Title: Early proteome response of mouse 661W cells to a brief low dose of hydrogen peroxide

Cultured mouse 661W cells, a line used to model cone photoreceptors, were exposed to 10 µM hydrogen peroxide for only 30 minutes and compared with untreated cells. At this short time and low dose, only proteins with rapid synthesis or turnover are expected to shift.

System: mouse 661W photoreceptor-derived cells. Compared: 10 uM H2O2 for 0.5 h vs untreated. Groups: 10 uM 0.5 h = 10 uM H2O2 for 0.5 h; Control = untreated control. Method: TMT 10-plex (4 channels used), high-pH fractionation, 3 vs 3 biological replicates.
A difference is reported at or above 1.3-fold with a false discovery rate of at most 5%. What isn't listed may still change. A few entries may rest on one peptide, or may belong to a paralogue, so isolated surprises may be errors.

Of 4588 proteins tested, 5 were higher and 4 lower in “10 uM 0.5 h” than in “Control”.

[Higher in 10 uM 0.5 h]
Gene	Factor
Ccn1	2.4×
Numbl	1.5×
C4b	1.4×
Zfp36l2	1.4×
Mvp	1.4×

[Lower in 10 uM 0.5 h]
Gene	Factor
Pdcd4	1.9×
Lbp	1.5×
Myef2	1.4×
H1fx	1.3×

CCN1, an immediate-early gene product with fast turnover, rises while programmed cell death protein 4, known to be rapidly degraded after stress and growth-factor signalling, falls. The decrease in programmed cell death protein 4 deepens in cells exposed to the higher dose for longer, supporting a genuine early response, whereas CCN1 reverses and falls below control at those later points.